Mitochondrial pyruvate carrier (mpc1), Danio rerio

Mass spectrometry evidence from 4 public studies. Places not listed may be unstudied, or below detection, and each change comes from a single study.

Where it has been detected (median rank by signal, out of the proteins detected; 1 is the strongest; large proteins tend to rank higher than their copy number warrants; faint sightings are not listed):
- larval trunk [rank 1000 of 5700 (1 study)]
- heart [rank 520 of 1200 (1 study)]
- atrium [rank 1400 of 5300 (1 study)]
- ventricle [rank 1400 of 5000 (1 study)]
- PAC2 cells [rank 3200 of 6400 (1 study)]

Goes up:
- day 14 (stationary phase) vs day 8 (exponential phase) [zebrafish PAC2 embryonic cell line cultured cells]: 2.1-fold (n=4)